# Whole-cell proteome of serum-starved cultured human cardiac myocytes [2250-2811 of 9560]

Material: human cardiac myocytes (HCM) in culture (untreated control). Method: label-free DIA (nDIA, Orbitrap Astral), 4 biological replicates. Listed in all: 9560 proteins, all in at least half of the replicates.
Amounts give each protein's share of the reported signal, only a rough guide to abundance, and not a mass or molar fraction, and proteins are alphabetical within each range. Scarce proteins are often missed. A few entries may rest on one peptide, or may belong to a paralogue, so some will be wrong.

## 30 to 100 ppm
AAAS – Aladin
AAK1 – AP2-associated protein kinase 1
AAMP – Angio-associated migratory cell protein
AASDHPPT – L-aminoadipate-semialdehyde dehydrogenase-phosphopantetheinyl transferase
ABCF3 – ATP-binding cassette sub-family F member 3
ABHD11 – sn-1-specific diacylglycerol lipase ABHD11
ABHD12 – Lysophosphatidylserine lipase ABHD12
ABI2 – Abl interactor 2
ABRACL – Costars family protein ABRACL
ACSL1 – Long-chain-fatty-acid--CoA ligase 1
ACTL6B – Actin-like protein 6B
ACTR10 – Actin-related protein 10
ACTR1B – Beta-centractin
ADAM9 – Disintegrin and metalloproteinase domain-containing protein 9
ADD2 – Beta-adducin
ADI1 – Acireductone dioxygenase
ADISSP – Adipose-secreted signaling protein
ADPGK – ADP-dependent glucokinase
ADPRS – ADP-ribosylhydrolase ARH3
AGL – Glycogen debranching enzyme
ALDH1L1 – Cytosolic 10-formyltetrahydrofolate dehydrogenase
ALDH3A2 – Aldehyde dehydrogenase family 3 member A2
ALDH4A1 – Delta-1-pyrroline-5-carboxylate dehydrogenase, mitochondrial
ALDH6A1 – Methylmalonate-semialdehyde/malonate-semialdehyde dehydrogenase [acylating], mitochondrial
ALG2 – Alpha-1,3/1,6-mannosyltransferase ALG2
ANKFY1 – Rabankyrin-5
ANKRD17 – Ankyrin repeat domain-containing protein 17
ANKRD34C – Ankyrin repeat domain-containing protein 34C
ANO10 – Anoctamin-10
AP1S2 – AP-1 complex subunit sigma-2
APLP2 – Amyloid beta precursor like protein 2
APOL2 – Apolipoprotein L2
APPL1 – DCC-interacting protein 13-alpha
ARFGEF1 – Brefeldin A-inhibited guanine nucleotide-exchange protein 1
ARGLU1 – Arginine and glutamate-rich protein 1
ARHGEF1 – Rho guanine nucleotide exchange factor 1
ARL2 – ADP-ribosylation factor-like protein 2
ARMC10 – Armadillo repeat-containing protein 10
ARMCX3 – Armadillo repeat-containing X-linked protein 3
ARPIN – Arpin
ARSB – Arylsulfatase B
ASAP1 – Arf-GAP with SH3 domain, ANK repeat and PH domain-containing protein 1
ASCC2 – Activating signal cointegrator 1 complex subunit 2
ATAD1 – Outer mitochondrial transmembrane helix translocase
ATF1 – Cyclic AMP-dependent transcription factor ATF-1
ATG4B – Cysteine protease ATG4B
ATG7 – Ubiquitin-like modifier-activating enzyme ATG7
ATG9A – Autophagy-related protein 9A
ATP1B1 – Sodium/potassium-transporting ATPase subunit beta-1
ATP6AP2 – Renin receptor
BCAM – Basal cell adhesion molecule
BCCIP – BRCA2 and CDKN1A-interacting protein
BCS1L – Mitochondrial chaperone BCS1
BMS1 – Ribosome biogenesis protein BMS1 homolog
BNIP1 – Vesicle transport protein SEC20
C10orf67 – Uncharacterized protein C10orf67, mitochondrial
C1orf198 – Uncharacterized protein C1orf198
CACNA2D1 – Voltage-dependent calcium channel subunit alpha-2/delta-1
CAPN5 – Calpain-5
CBS – Cystathionine beta-synthase
CCDC22 – Coiled-coil domain-containing protein 22
CCDC93 – Coiled-coil domain-containing protein 93
CD109 – CD109 antigen
CD36 – Platelet glycoprotein 4
CD81 – CD81 antigen
CDC27 – Cell division cycle protein 27 homolog
CDC42BPB – Serine/threonine-protein kinase MRCK beta
CDC42EP4 – Cdc42 effector protein 4
CDC5L – Cell division cycle 5-like protein
CDC73 – Parafibromin
CDH11 – Cadherin-11
CDH13 – Cadherin-13
CDK11B – Cyclin-dependent kinase 11B
CELF1 – CUGBP Elav-like family member 1
CFAP20 – Cilia- and flagella-associated protein 20
CFDP1 – Craniofacial development protein 1
CHD3 – Chromodomain-helicase-DNA-binding protein 3
CHMP1A – Charged multivesicular body protein 1a
CHMP1B – Charged multivesicular body protein 1b
CHMP3 – Charged multivesicular body protein 3
CHMP4A – Charged multivesicular body protein 4a
CHP1 – Calcineurin B homologous protein 1
CIAO1 – Probable cytosolic iron-sulfur protein assembly protein CIAO1
CIAO2B – Cytosolic iron-sulfur assembly component 2B
CLIP2 – CAP-Gly domain-containing linker protein 2
CLPTM1 – Putative lipid scramblase CLPTM1
CLUH – Clustered mitochondria protein homolog
CMAS – N-acylneuraminate cytidylyltransferase
CNOT2 – CCR4-NOT transcription complex subunit 2
CNOT3 – CCR4-NOT transcription complex subunit 3
CNOT9 – CCR4-NOT transcription complex subunit 9
CNTNAP1 – Contactin-associated protein 1
COASY – Bifunctional coenzyme A synthase
COG6 – Conserved oligomeric Golgi complex subunit 6
COL1A2 – Collagen alpha-2(I) chain
COMMD10 – COMM domain-containing protein 10
COMMD2 – COMM domain-containing protein 2
COMMD4 – COMM domain-containing protein 4
COMMD8 – COMM domain-containing protein 8
COPS7B – COP9 signalosome complex subunit 7b
CORO1A – Coronin-1A
COX17 – Cytochrome c oxidase copper chaperone
COX20 – Cytochrome c oxidase assembly protein COX20, mitochondrial
CPD – Carboxypeptidase D
CRAT – Carnitine O-acetyltransferase
CSNK1A1 – Casein kinase I isoform alpha
CUL1 – Cullin-1
CUL2 – Cullin-2
CYP51A1 – Lanosterol 14-alpha demethylase
CYRIA – CYFIP-related Rac1 interactor A
DCAF13 – DDB1- and CUL4-associated factor 13
DCTN4 – Dynactin subunit 4
DCXR – L-xylulose reductase
DDX47 – Probable ATP-dependent RNA helicase DDX47
DECR2 – Peroxisomal 2,4-dienoyl-CoA reductase [(3E)-enoyl-CoA-producing]
DENND10P1 – Putative DENN domain-containing protein 10 B
DENR – Density-regulated protein
DHFR – Dihydrofolate reductase
DHRS1 – Dehydrogenase/reductase SDR family member 1
DHRS4 – Dehydrogenase/reductase SDR family member 4
DHX29 – ATP-dependent RNA helicase DHX29
DHX57 – Putative ATP-dependent RNA helicase DHX57
DLG1 – Disks large homolog 1
DNAAF5 – Dynein axonemal assembly factor 5
DNAJA3 – DnaJ homolog subfamily A member 3, mitochondrial
DNAJC11 – DnaJ homolog subfamily C member 11
DNAJC13 – DnaJ homolog subfamily C member 13
DNAJC19 – Mitochondrial import inner membrane translocase subunit TIM14
DNMT1 – DNA (cytosine-5)-methyltransferase 1
DNPH1 – 5-hydroxymethyl-dUMP N-hydrolase
DOCK7 – Dedicator of cytokinesis protein 7
DR1 – Protein Dr1
DTD1 – D-aminoacyl-tRNA deacylase 1
DYNC2H1 – Cytoplasmic dynein 2 heavy chain 1
EBP – 3-beta-hydroxysteroid-Delta(8),Delta(7)-isomerase
EFL1 – Elongation factor-like GTPase 1
EIF1 – Eukaryotic translation initiation factor 1
EIF2AK4 – eIF-2-alpha kinase GCN2
EIF2B3 – Translation initiation factor eIF2B subunit gamma
ELAC2 – Zinc phosphodiesterase ELAC protein 2
ELMOD2 – ELMO domain-containing protein 2
ELP1 – Elongator complex protein 1
EML3 – Echinoderm microtubule-associated protein-like 3
ENOPH1 – Enolase-phosphatase E1
EPHA2 – Ephrin type-A receptor 2
EPN1 – Epsin-1
EPS8 – Epidermal growth factor receptor kinase substrate 8
ERC1 – ELKS/Rab6-interacting/CAST family member 1
ERG28 – Ergosterol biosynthetic protein 28 homolog
ERGIC2 – Endoplasmic reticulum-Golgi intermediate compartment protein 2
EXOC2 – Exocyst complex component 2
EXOC5 – Exocyst complex component 5
EXOC6B – Exocyst complex component 6B
EXOC8 – Exocyst complex component 8
EXOSC2 – Exosome complex component RRP4
EXOSC3 – Exosome complex component RRP40
EXOSC4 – Exosome complex component RRP41
FAF1 – FAS-associated factor 1
FAHD2A – Oxaloacetate tautomerase FAHD2A, mitochondrial
FAM114A2 – Protein FAM114A2
FAM50A – Protein FAM50A
FAM91A1 – Protein FAM91A1
FAP – Prolyl endopeptidase FAP
FBXO22 – F-box only protein 22
FERMT1 – Fermitin family homolog 1
FHOD1 – FH1/FH2 domain-containing protein 1
FLYWCH2 – FLYWCH family member 2
FMNL2 – Formin-like protein 2
FNDC3A – Fibronectin type-III domain-containing protein 3A
FNTA – Protein farnesyltransferase/geranylgeranyltransferase type-1 subunit alpha
FOXK1 – Forkhead box protein K1
FSTL1 – Follistatin-related protein 1
FUCA1 – Tissue alpha-L-fucosidase
GABARAPL1 – Gamma-aminobutyric acid receptor-associated protein-like 1
GADD45GIP1 – Large ribosomal subunit protein mL64
GALE – UDP-glucose 4-epimerase
GATD3 – Glutamine amidotransferase-like class 1 domain-containing protein 3, mitochondrial
GCLC – Glutamate--cysteine ligase catalytic subunit
GDAP1 – Ganglioside-induced differentiation-associated protein 1
GJA1 – Gap junction alpha-1 protein
GLIPR2 – Golgi-associated plant pathogenesis-related protein 1
GLMN – Glomulin
GNE – Bifunctional UDP-N-acetylglucosamine 2-epimerase/N-acetylmannosamine kinase
GOLIM4 – Golgi integral membrane protein 4
GOLM2 – Protein GOLM2
GOLT1B – Vesicle transport protein GOT1B
GPAA1 – GPI-anchor transamidase component GPAA1
GRSF1 – G-rich sequence factor 1
GSTZ1 – Maleylacetoacetate isomerase
GTF2F1 – General transcription factor IIF subunit 1
HDAC2 – Histone deacetylase 2
HDDC2 – 5'-deoxynucleotidase HDDC2
HDHD2 – Haloacid dehalogenase-like hydrolase domain-containing protein 2
HIF1AN – Hypoxia-inducible factor 1-alpha inhibitor
HLA-C – HLA class I histocompatibility antigen, C alpha chain
HMGCL – Hydroxymethylglutaryl-CoA lyase, mitochondrial
HNRNPH2 – Heterogeneous nuclear ribonucleoprotein H2
HOMER3 – Homer protein homolog 3
HOOK3 – Protein Hook homolog 3
HSD17B11 – Estradiol 17-beta-dehydrogenase 11
HSPA13 – Heat shock 70 kDa protein 13
HSPA14 – Heat shock 70 kDa protein 14
HSPG2 – Basement membrane-specific heparan sulfate proteoglycan core protein
IAH1 – Isoamyl acetate-hydrolyzing esterase 1 homolog
ICMT – Protein-S-isoprenylcysteine O-methyltransferase
IDH3B – Isocitrate dehydrogenase [NAD] subunit beta, mitochondrial
IER3IP1 – Immediate early response 3-interacting protein 1
IFIT5 – Interferon-induced protein with tetratricopeptide repeats 5
IFT27 – Intraflagellar transport protein 27 homolog
IGF2BP1 – Insulin-like growth factor 2 mRNA-binding protein 1
IGF2BP3 – Insulin-like growth factor 2 mRNA-binding protein 3
ILKAP – Integrin-linked kinase-associated serine/threonine phosphatase 2C
IMP4 – U3 small nucleolar ribonucleoprotein protein IMP4
IMPACT – Protein IMPACT
IMPDH1 – Inosine-5'-monophosphate dehydrogenase 1
INPP5F – Phosphatidylinositide phosphatase SAC2
IRF2BP2 – Interferon regulatory factor 2-binding protein 2
IRF2BPL – Probable E3 ubiquitin-protein ligase IRF2BPL
IRGQ – Immunity-related GTPase family Q protein
IST1 – IST1 homolog
ITGAE – Integrin alpha-E
ITGB5 – Integrin beta-5
ITPR3 – Inositol 1,4,5-trisphosphate-gated calcium channel ITPR3
JAGN1 – Protein jagunal homolog 1
KANK2 – KN motif and ankyrin repeat domain-containing protein 2
KDELR2 – ER lumen protein-retaining receptor 2
KGD4 – Alpha-ketoglutarate dehydrogenase component 4
KLC4 – Kinesin light chain 4
KPNA4 – Importin subunit alpha-3
KRAS – GTPase KRas
KRR1 – KRR1 small subunit processome component homolog
KRT8 – Keratin, type II cytoskeletal 8
LAMB1 – Laminin subunit beta-1
LAMB2 – Laminin subunit beta-2
LAMTOR2 – Ragulator complex protein LAMTOR2
LANCL2 – LanC-like protein 2
LEMD2 – LEM domain-containing protein 2
LIN7A – Protein lin-7 homolog A
LMAN2L – VIP36-like protein
LMOD1 – Leiomodin-1
LOXL2 – Lysyl oxidase homolog 2
LPCAT2 – Lysophosphatidylcholine acyltransferase 2
LPCAT3 – Lysophospholipid acyltransferase 5
LRRC17 – Leucine-rich repeat-containing protein 17
LRRFIP1 – Leucine-rich repeat flightless-interacting protein 1
MAD2L1 – Mitotic spindle assembly checkpoint protein MAD2A
MAP1S – Microtubule-associated protein 1S
MAP2K3 – Dual specificity mitogen-activated protein kinase kinase 3
MAP3K20 – Mitogen-activated protein kinase kinase kinase 20
MAP7D1 – MAP7 domain-containing protein 1
MAPK14 – Mitogen-activated protein kinase 14
MAPRE2 – Microtubule-associated protein RP/EB family member 2
MGAT2 – Alpha-1,6-mannosyl-glycoprotein 2-beta-N-acetylglucosaminyltransferase
MIEN1 – Migration and invasion enhancer 1
MIX23 – Protein MIX23
MKI67 – Proliferation marker protein Ki-67
MME – Neprilysin
MMUT – Methylmalonyl-CoA mutase, mitochondrial
MON2 – Protein MON2 homolog
MPST – 3-mercaptopyruvate sulfurtransferase
MRI1 – Methylthioribose-1-phosphate isomerase
MRPL1 – Large ribosomal subunit protein uL1m
MRPL11 – Large ribosomal subunit protein uL11m
MRPL17 – Large ribosomal subunit protein bL17m
MRPL22 – Large ribosomal subunit protein uL22m
MRPL24 – Large ribosomal subunit protein uL24m
MRPL37 – Large ribosomal subunit protein mL37
MRPL38 – Large ribosomal subunit protein mL38
MRPL4 – Large ribosomal subunit protein uL4m
MRPL43 – Large ribosomal subunit protein mL43
MRPL46 – Large ribosomal subunit protein mL46
MRPL49 – Large ribosomal subunit protein mL49
MRPL9 – Large ribosomal subunit protein bL9m
MRPS15 – Small ribosomal subunit protein uS15m
MRPS16 – Small ribosomal subunit protein bS16m
MRPS2 – Small ribosomal subunit protein uS2m
MRPS22 – Small ribosomal subunit protein mS22
MRPS7 – Small ribosomal subunit protein uS7m
MRPS9 – Small ribosomal subunit protein uS9m
MSH6 – DNA mismatch repair protein Msh6
MT-CO1 – Cytochrome c oxidase subunit 1
MTA2 – Metastasis-associated protein MTA2
MTOR – Serine/threonine-protein kinase mTOR
MTPAP – Poly(A) RNA polymerase, mitochondrial
MXRA7 – Matrix-remodeling-associated protein 7
MXRA8 – Matrix remodeling-associated protein 8
MYCBP – c-Myc-binding protein
MYD88 – Myeloid differentiation primary response protein MyD88
MYO5A – Unconventional myosin-Va
MYO6 – Unconventional myosin-VI
NAA25 – N-alpha-acetyltransferase 25, NatB auxiliary subunit
NAGLU – Alpha-N-acetylglucosaminidase
NBAS – NBAS subunit of NRZ tethering complex
NCBP2 – Nuclear cap-binding protein subunit 2
NCK1 – SH2/SH3 adapter protein NCK1
NDUFA3 – NADH dehydrogenase [ubiquinone] 1 alpha subcomplex subunit 3
NDUFA7 – NADH dehydrogenase [ubiquinone] 1 alpha subcomplex subunit 7
NDUFAB1 – Acyl carrier protein, mitochondrial
NDUFAF2 – NADH dehydrogenase [ubiquinone] 1 alpha subcomplex assembly factor 2
NDUFAF3 – NADH dehydrogenase [ubiquinone] 1 alpha subcomplex assembly factor 3
NDUFB1 – NADH dehydrogenase [ubiquinone] 1 beta subcomplex subunit 1
NDUFB2 – NADH dehydrogenase [ubiquinone] 1 beta subcomplex subunit 2, mitochondrial
NDUFB5 – NADH dehydrogenase [ubiquinone] 1 beta subcomplex subunit 5, mitochondrial
NECAP2 – Adaptin ear-binding coat-associated protein 2
NEDD4L – E3 ubiquitin-protein ligase NEDD4-like
NELFB – Negative elongation factor B
NFS1 – Cysteine desulfurase
NHERF1 – Na(+)/H(+) exchange regulatory cofactor NHE-RF1
NHLRC2 – NHL repeat-containing protein 2
NIF3L1 – NIF3-like protein 1
NIFK – MKI67 FHA domain-interacting nucleolar phosphoprotein
NOC3L – Nucleolar complex protein 3 homolog
NOL11 – Nucleolar protein 11
NOL7 – U3 small nucleolar RNA-associated protein NOL7
NPC1 – NPC intracellular cholesterol transporter 1
NRM – Nurim
NT5DC1 – 5'-nucleotidase domain-containing protein 1
NT5DC2 – 5'-nucleotidase domain-containing protein 2
NTMT1 – N-terminal Xaa-Pro-Lys N-methyltransferase 1
NUDCD1 – NudC domain-containing protein 1
NUDCD2 – NudC domain-containing protein 2
NUDT4 – Diphosphoinositol polyphosphate phosphohydrolase 2
NUMBL – Numb-like protein
NUP153 – Nuclear pore complex protein Nup153
NUP160 – Nuclear pore complex protein Nup160
NUP43 – Nucleoporin Nup43
NUP54 – Nucleoporin p54
NUP88 – Nuclear pore complex protein Nup88
OGT – UDP-N-acetylglucosamine--peptide N-acetylglucosaminyltransferase 110 kDa subunit
OPTN – Optineurin
OSBP – Oxysterol-binding protein 1
OSBP2 – Oxysterol-binding protein 2
OSBPL1A – Oxysterol-binding protein-related protein 1
OSBPL9 – Oxysterol-binding protein-related protein 9
P3H4 – Endoplasmic reticulum protein SC65
PALS2 – Protein PALS2
PAWR – PRKC apoptosis WT1 regulator protein
PAXBP1 – PAX3- and PAX7-binding protein 1
PAXX – Protein PAXX
PCBD1 – Pterin-4-alpha-carbinolamine dehydratase
PCK2 – Phosphoenolpyruvate carboxykinase [GTP], mitochondrial
PCM1 – Pericentriolar material 1 protein
PCOLCE – Procollagen C-endopeptidase enhancer 1
PDCD11 – Protein RRP5 homolog
PDGFRB – Platelet-derived growth factor receptor beta
PEF1 – Peflin
PEX11B – Peroxisomal membrane protein 11B
PGP – Glycerol-3-phosphate phosphatase
PHYHIP – Phytanoyl-CoA hydroxylase-interacting protein
PI4K2A – Phosphatidylinositol 4-kinase type 2-alpha
PIGS – GPI-anchor transamidase component PIGS
PIGT – GPI-anchor transamidase component PIGT
PIK3C2A – Phosphatidylinositol 4-phosphate 3-kinase C2 domain-containing subunit alpha
PIK3C3 – Phosphatidylinositol 3-kinase catalytic subunit type 3
PIK3CG – Phosphatidylinositol 4,5-bisphosphate 3-kinase catalytic subunit gamma isoform
PIP4K2B – Phosphatidylinositol 5-phosphate 4-kinase type-2 beta
PIP4P1 – Type 1 phosphatidylinositol 4,5-bisphosphate 4-phosphatase
PITHD1 – PITH domain-containing protein 1
PITPNA – Phosphatidylinositol transfer protein alpha isoform
PKN1 – Serine/threonine-protein kinase N1
PKN2 – Serine/threonine-protein kinase N2
PLCB3 – 1-phosphatidylinositol 4,5-bisphosphate phosphodiesterase beta-3
PLPBP – Pyridoxal phosphate homeostasis protein
PLXNB2 – Plexin-B2
PNPLA8 – Calcium-independent phospholipase A2-gamma
PNPO – Pyridoxine-5'-phosphate oxidase
POLR1G – DNA-directed RNA polymerase I subunit RPA34
POLR2E – DNA-directed RNA polymerases I, II, and III subunit RPABC1
POLR2H – DNA-directed RNA polymerases I, II, and III subunit RPABC3
POLR2J – DNA-directed RNA polymerase II subunit RPB11-a
PPCS – Phosphopantothenate--cysteine ligase
PPIE – Peptidyl-prolyl cis-trans isomerase E
PPIF – Peptidyl-prolyl cis-trans isomerase F, mitochondrial
PPIL1 – Peptidyl-prolyl cis-trans isomerase-like 1
PPIL3 – Peptidyl-prolyl cis-trans isomerase-like 3
PPM1B – Protein phosphatase 1B
PPM1F – Protein phosphatase 1F
PPP1R10 – Serine/threonine-protein phosphatase 1 regulatory subunit 10
PPP1R18 – Phostensin
PPP2R5E – Serine/threonine-protein phosphatase 2A 56 kDa regulatory subunit epsilon isoform
PQBP1 – Polyglutamine-binding protein 1
PRCP – Lysosomal Pro-X carboxypeptidase
PRKAG2 – 5'-AMP-activated protein kinase subunit gamma-2
PRKCA – Protein kinase C alpha type
PRPF3 – U4/U6 small nuclear ribonucleoprotein Prp3
PRPF31 – U4/U6 small nuclear ribonucleoprotein Prp31
PRPF4 – U4/U6 small nuclear ribonucleoprotein Prp4
PRRC2A – Protein PRRC2A
PSMB8 – Proteasome subunit beta type-8
PSMB9 – Proteasome subunit beta type-9
PSMG1 – Proteasome assembly chaperone 1
PTDSS1 – Phosphatidylserine synthase 1
PTP4A2 – Protein tyrosine phosphatase type IVA 2
PTPN12 – Tyrosine-protein phosphatase non-receptor type 12
PTPN23 – Tyrosine-protein phosphatase non-receptor type 23
PURA – Transcriptional activator protein Pur-alpha
PURB – Transcriptional regulator protein Pur-beta
PUS1 – Pseudouridylate synthase 1 homolog
PXDN – Peroxidasin homolog
PXN – Paxillin
PYM1 – Partner of Y14 and mago
RAB12 – Ras-related protein Rab-12
RAB22A – Ras-related protein Rab-22A
RAB27A – Ras-related protein Rab-27A
RAB3B – Ras-related protein Rab-3B
RAB9A – Ras-related protein Rab-9A
RABGGTA – Geranylgeranyl transferase type-2 subunit alpha
RAC2 – Ras-related C3 botulinum toxin substrate 2
RAE1 – mRNA export factor RAE1
RANBP17 – Ran-binding protein 17
RANBP2 – E3 SUMO-protein ligase RanBP2
RAP2B – Ras-related protein Rap-2b
RASA1 – Ras GTPase-activating protein 1
RAVER1 – Ribonucleoprotein PTB-binding 1
RBFOX2 – RNA binding protein fox-1 homolog 2
RBM10 – RNA-binding protein 10
RBM17 – Splicing factor 45
RBM42 – RNA-binding protein 42
RBPMS2 – RNA-binding protein with multiple splicing 2
RCN2 – Reticulocalbin-2
RETSAT – All-trans-retinol 13,14-reductase
RGPD4 – RanBP2-like and GRIP domain-containing protein 4
RIN1 – Ras and Rab interactor 1
RMDN3 – Regulator of microtubule dynamics protein 3
RMND1 – Required for meiotic nuclear division protein 1 homolog
RNF213 – E3 ubiquitin-protein ligase RNF213
RNMT – mRNA cap guanine-N(7) methyltransferase
RPA2 – Replication protein A 32 kDa subunit
RPE – Ribulose-phosphate 3-epimerase
RPL7L1 – Ribosomal protein uL30-like
RPP30 – Ribonuclease P protein subunit p30
RPRD1B – Regulation of nuclear pre-mRNA domain-containing protein 1B
RPS29 – Small ribosomal subunit protein uS14
RRM2 – Ribonucleoside-diphosphate reductase subunit M2
RRP15 – RRP15-like protein
RSL24D1 – Probable ribosome biogenesis protein RLP24
RTF1 – RNA polymerase-associated protein RTF1 homolog
RUFY1 – RUN and FYVE domain-containing protein 1
RWDD1 – RWD domain-containing protein 1
SAFB – Scaffold attachment factor B1
SCAMP1 – Secretory carrier-associated membrane protein 1
SCAMP2 – Secretory carrier-associated membrane protein 2
SCYL1 – N-terminal kinase-like protein
SCYL2 – SCY1-like protein 2
SDHC – Succinate dehydrogenase cytochrome b560 subunit, mitochondrial
SEC16A – Protein transport protein Sec16A
SELENOM – Selenoprotein M
SF3B4 – Splicing factor 3B subunit 4
SF3B6 – Splicing factor 3B subunit 6
SH3BP4 – SH3 domain-binding protein 4
SH3PXD2B – SH3 and PX domain-containing protein 2B
SIX5 – Homeobox protein SIX5
SKIC3 – Superkiller complex protein 3
SLC25A10 – Mitochondrial dicarboxylate carrier
SLC27A1 – Long-chain fatty acid transport protein 1
SLC30A7 – Zinc transporter 7
SLC44A2 – Choline transporter-like protein 2
SLIT1 – Slit homolog 1 protein
SMARCA4 – SWI/SNF-related matrix-associated actin-dependent regulator of chromatin subfamily A member 4
SMARCB1 – SWI/SNF-related matrix-associated actin-dependent regulator of chromatin subfamily B member 1
SMDT1 – Essential MCU regulator, mitochondrial
SMIM20 – Small integral membrane protein 20
SMYD5 – Protein-lysine N-trimethyltransferase SMYD5
SNAP29 – Synaptosomal-associated protein 29
SNF8 – Vacuolar-sorting protein SNF8
SNW1 – SNW domain-containing protein 1
SNX18 – Sorting nexin-18
SNX27 – Sorting nexin-27
SNX4 – Sorting nexin-4
SNX8 – Sorting nexin-8
SP100 – Nuclear autoantigen Sp-100
SP140L – Nuclear body protein SP140-like protein
SPART – Spartin
SPPL2A – Signal peptide peptidase-like 2A
SPR – Sepiapterin reductase
SPRYD4 – SPRY domain-containing protein 4
SPTLC1 – Serine palmitoyltransferase 1
SRC – Proto-oncogene tyrosine-protein kinase Src
SRP19 – Signal recognition particle 19 kDa protein
SRSF5 – Serine/arginine-rich splicing factor 5
STAM – Signal transducing adapter molecule 1
STARD3NL – STARD3 N-terminal-like protein
STARD7 – StAR-related lipid transfer protein 7, mitochondrial
STAT2 – Signal transducer and activator of transcription 2
STRIP1 – Striatin-interacting protein 1
STX8 – Syntaxin-8
STXBP1 – Syntaxin-binding protein 1
SUPT4H1 – Transcription elongation factor SPT4
SYAP1 – Synapse-associated protein 1
SYNE3 – Nesprin-3
TAOK1 – Serine/threonine-protein kinase TAO1
TAP1 – Antigen peptide transporter 1
TATDN1 – Deoxyribonuclease TATDN1
TBC1D17 – TBC1 domain family member 17
TBC1D9B – TBC1 domain family member 9B
TBCC – Tubulin-specific chaperone C
TBRG4 – FAST kinase domain-containing protein 4
TCEA2 – Transcription elongation factor A protein 2
TES – Testin
TGFB1I1 – Transforming growth factor beta-1-induced transcript 1 protein
TGFBI – Transforming growth factor-beta-induced protein ig-h3
TGOLN2 – Trans-Golgi network integral membrane protein 2
THOC2 – THO complex subunit 2
TKFC – Triokinase/FMN cyclase
TM9SF1 – Transmembrane 9 superfamily member 1
TMED1 – Transmembrane emp24 domain-containing protein 1
TMED4 – Transmembrane emp24 domain-containing protein 4
TMEM205 – Transmembrane protein 205
TMEM230 – Transmembrane protein 230
TMEM87A – Transmembrane protein 87A
TNS3 – Tensin-3
TOR1A – Torsin-1A
TPBG – Trophoblast glycoprotein
TPMT – Thiopurine S-methyltransferase
TRIP11 – Thyroid receptor-interacting protein 11
TRIP12 – E3 ubiquitin-protein ligase TRIP12
TRIR – Telomerase RNA component interacting RNase
TRMT112 – Multifunctional methyltransferase subunit TRM112-like protein
TSC22D1 – TSC22 domain family protein 1
TST – Thiosulfate sulfurtransferase
TTI2 – TELO2-interacting protein 2
TWSG1 – Twisted gastrulation protein homolog 1
TXNRD2 – Thioredoxin reductase 2, mitochondrial
UBB/UBC – Polyubiquitin-B
UBE2D3 – Ubiquitin-conjugating enzyme E2 D3
UBE3C – Ubiquitin-protein ligase E3C
UBE4A – Ubiquitin conjugation factor E4 A
UBFD1 – Ubiquitin domain-containing protein UBFD1
UBLCP1 – Ubiquitin-like domain-containing CTD phosphatase 1
UBXN4 – UBX domain-containing protein 4
UBXN6 – UBX domain-containing protein 6
UCHL5 – Ubiquitin carboxyl-terminal hydrolase isozyme L5
USP4 – Ubiquitin carboxyl-terminal hydrolase 4
USP47 – Ubiquitin carboxyl-terminal hydrolase 47
USP7 – Ubiquitin carboxyl-terminal hydrolase 7
UTP14A – U3 small nucleolar RNA-associated protein 14 homolog A
UTP15 – U3 small nucleolar RNA-associated protein 15 homolog
UTP18 – U3 small nucleolar RNA-associated protein 18 homolog
VAMP2 – Vesicle-associated membrane protein 2
VCAN – Versican core protein
VPS13C – Intermembrane lipid transfer protein VPS13C
VPS25 – Vacuolar protein-sorting-associated protein 25
VPS35L – VPS35 endosomal protein-sorting factor-like
VPS37A – Vacuolar protein sorting-associated protein 37A
VPS45 – Vacuolar protein sorting-associated protein 45
VPS4A – Vacuolar protein sorting-associated protein 4A
VPS52 – Vacuolar protein sorting-associated protein 52 homolog
VRK1 – Serine/threonine-protein kinase VRK1
WASHC2A – WASH complex subunit 2A
WASL – Actin nucleation-promoting factor WASL
WDR11 – WD repeat-containing protein 11
WDR12 – Ribosome biogenesis protein WDR12
WDR26 – WD repeat-containing protein 26
WDR3 – WD repeat-containing protein 3
WDR36 – WD repeat-containing protein 36
WLS – Protein wntless homolog
XRCC1 – DNA repair protein XRCC1
YARS2 – Tyrosine--tRNA ligase, mitochondrial
YIF1B – Protein YIF1B
ZMPSTE24 – CAAX prenyl protease 1 homolog
ZPR1 – Zinc finger protein ZPR1
ZSCAN4 – Zinc finger and SCAN domain-containing protein 4